**RPS23B, Small ribosomal subunit protein uS12y, Arabidopsis thaliana**

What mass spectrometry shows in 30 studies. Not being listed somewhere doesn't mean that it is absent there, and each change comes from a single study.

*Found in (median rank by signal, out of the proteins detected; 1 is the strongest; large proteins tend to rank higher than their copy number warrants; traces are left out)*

embryo | #75 of 1900 (1 study)
seed | #240 of 4600 (2 studies, 160 to 320)
rosette | #350 of 3800 (3 studies, 280 to 580)
dry seed | #360 of 2800 (1 study)
root | #940 of 7100 (4 studies, 190 to 2700)
seedling | #790 of 5000 (8 studies, middle half 410 to 1700)
shoot | #910 of 6000 (3 studies, 290 to 4000)
leaf | #1800 of 3200 (5 studies, 370 to 1900)

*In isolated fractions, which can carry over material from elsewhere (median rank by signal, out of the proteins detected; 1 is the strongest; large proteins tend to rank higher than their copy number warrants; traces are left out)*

seed, monosomes | #240 of 6300 (1 study)
cultured cells, clathrin-coated vesicles | #340 of 3400 (1 study)
leaf, cell wall | #400 of 2300 (1 study)
seed, polysomes | #810 of 5300 (1 study)

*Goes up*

26 h vs 6 h after imbibition — seeds of Arabidopsis thaliana Col-0 — 1.7x (n=3)
48 h vs 26 h after imbibition — seeds of Arabidopsis thaliana Col-0 — 1.7x (n=3)

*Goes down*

72 h vs 48 h after imbibition — seeds of Arabidopsis thaliana Col-0 — 1.6x (n=3)
Cvi-0 vs Col-0, imbibed seeds, monosomal fraction — seeds of Arabidopsis thaliana accession Cvi-0 vs seeds of Arabidopsis thaliana accession Col-0 — 5x (n=3)
Cvi-0 vs Col-0, imbibed seeds, polysomal fraction — seeds of Arabidopsis thaliana accession Cvi-0 vs seeds of Arabidopsis thaliana accession Col-0 — 3.9x (n=3)

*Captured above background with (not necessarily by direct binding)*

YFP-RH3 pull-down vs untransformed control, Pst DC3000 (HopZ1a) inoculated — anti-GFP pull-downs from leaves of adult Arabidopsis thaliana plants inoculated with Pseudomonas syringae pv. tomato DC3000 (HopZ1a) — 3.5x (n=3)
RPL18 pull-down vs Col-0 control — immunoprecipitates from total extracts of Arabidopsis thaliana seedlings — quantified only in RPL18 IP (n=2)
RPL18 pull-down vs Col-0 control — immunoprecipitates from mitochondria-enriched fractions of Arabidopsis thaliana seedlings — quantified only in RPL18 IP (n=2)
TurboID-ROP6 pull-down vs TurboID-YFP alone, both IAA-treated — streptavidin pull-downs from 7-day-old Arabidopsis thaliana seedlings expressing TurboID-Venus-ROP6 vs streptavidin pull-downs from 7-day-old Arabidopsis thaliana seedlings expressing TurboID-YFP — 2.5x (n=3)

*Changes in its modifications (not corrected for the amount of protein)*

K59 ubiquitination (K-ε-GG) (P49201): dexamethasone (10 µM, 6 h, VND7 induction) vs mock, in VND7-VP16-GR line — 10-day-old Arabidopsis thaliana seedlings — 3.1x lower (n=4)